## Rattus norvegicus Hmga1 High mobility group protein HMG-I/HMG-Y

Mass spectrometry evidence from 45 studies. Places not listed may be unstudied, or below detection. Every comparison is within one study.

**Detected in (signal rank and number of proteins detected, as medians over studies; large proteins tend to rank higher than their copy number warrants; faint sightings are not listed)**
* glomerulus [#510 of 6200 (1 study)]
* heart primordium [#680 of 7200 (1 study)]
* kidney tubules [#660 of 5900 (1 study)]
* cardiomyocytes [#800 of 4700 (2 studies, 540 to 1100)]
* primitive heart tube [#1000 of 7100 (1 study)]
* oligodendrocyte precursor cells [#730 of 3400 (1 study)]
* atrial cardiomyocytes [#1000 of 4400 (1 study)]
* INS-1 cells [#1200 of 5000 (1 study)]
* bone marrow mesenchymal stromal cells [#1400 of 7300 (1 study)]
* spleen [#900 of 2600 (1 study)]
* cultured neuronal cells [#1400 of 6300 (1 study)]
* cerebellum molecular layer [#1400 of 5100 (1 study)]
* thymus [#1200 of 3800 (1 study)]
* INS-1 832/13 cells [#1200 of 3200 (1 study)]
* spermatids [#1500 of 4200 (1 study)]
* spermatocytes [#1500 of 4300 (1 study)]
* lung [#1200 of 2700 (1 study)]
* kidney [#1800 of 5400 (2 studies, 1700 to 1800)]
* testis [#1300 of 2900 (3 studies, 1200 to 1400)]
* heart [#1400 of 3200 (8 studies, middle half 940 to 2200)]
* cerebellar white matter [#1800 of 4900 (1 study)]
* liver [#1600 of 3300 (3 studies, 960 to 3100)]
* visual cortex [#1300 of 1900 (1 study)]
* Sertoli cells [#2000 of 4400 (1 study)]
* brain [#1700 of 2800 (3 studies, 1500 to 2000)]
* hippocampus [#2900 of 8000 (3 studies, 2600 to 3000)]
* R28 cells [#2200 of 4200 (1 study)]
* submandibular gland [#2400 of 4700 (1 study)]
* heart left ventricle [#2000 of 3300 (1 study)]
* cerebral cortex [#2300 of 3900 (1 study)]
* medial prefrontal cortex [#2500 of 4500 (1 study)]
* neurointermediate lobe of pituitary [#3300 of 7400 (2 studies, 2400 to 4100)]
* lateral septum [#2400 of 3800 (1 study)]
* medial amygdala [#2800 of 4500 (1 study)]
* frontal cortex [#3600 of 6700 (1 study)]
* INS-1E cells [#5800 of 10000 (1 study)]

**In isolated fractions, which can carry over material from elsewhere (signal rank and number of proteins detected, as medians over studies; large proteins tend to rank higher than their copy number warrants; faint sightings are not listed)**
* spermatids, manchette [#170 of 1700 (1 study)]
* INS-1E cells, membranes [#1100 of 9300 (1 study)]
* L6 myoblasts, membranes [#1400 of 6200 (1 study)]

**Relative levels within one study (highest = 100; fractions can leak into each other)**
* heart 100, spleen 64, testis 40, lung 39, down to kidney 18
* angiotumoroids 100, tumor cell spheroids 41, microvascular fragment spheroids 20
* fractions of INS-1E cells: membranes 100, nucleus 9, whole 7, cytoplasm 6

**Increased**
* angiotumoroid (tumor cells plus microvascular fragments) vs tumor cell spheroid [angiotumoroids of primary rat breast tumor cells co-cultured with adipose-derived microvascular fragments in low-attachment culture vs spheroids of primary rat breast tumor cells grown in low-attachment culture]: 2-fold (n=4)
* angiotumoroid (tumor cells plus microvascular fragments) vs microvascular fragment spheroid [angiotumoroids of primary rat breast tumor cells co-cultured with adipose-derived microvascular fragments in low-attachment culture vs spheroids of rat adipose-derived microvascular fragments grown in low-attachment culture]: 5.1-fold (n=4)

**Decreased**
* 1 day of differentiation vs undifferentiated myoblasts [membrane-enriched fraction of rat L6 myoblast cell line differentiated into myotubes]: 1.4-fold (n=3)
* 3 days of differentiation vs undifferentiated myoblasts [membrane-enriched fraction of rat L6 myoblast cell line differentiated into myotubes]: 1.5-fold (n=3)

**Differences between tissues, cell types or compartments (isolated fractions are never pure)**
* defect callus with scaffold vs contralateral bone, diabetic rats, 21 days [femoral bone tissue of rats]: 2.8-fold higher (n=4)
* membrane fraction vs total lysate [Rattus norvegicus INS-1E cells]: 11-fold higher (n=3)

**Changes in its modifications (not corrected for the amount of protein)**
* S103 phosphorylation (Q8K585): thapsigargin vs untreated [differentiated rat L6 myotubes]: 2.2-fold lower (n=4)
* S103 phosphorylation (Q8K585): hyperosmotic stress vs untreated [differentiated rat L6 myotubes]: 8.3-fold lower (n=3)
* S34 phosphorylation (Q8K585): aripiprazole vs untreated [differentiated rat L6 myotubes]: 3.2-fold lower (n=4)
* S34 phosphorylation (Q8K585): thapsigargin vs untreated [differentiated rat L6 myotubes]: 12-fold higher (n=4)
* S34 phosphorylation (Q8K585): hyperosmotic stress vs untreated [differentiated rat L6 myotubes]: 4.7-fold higher (n=3)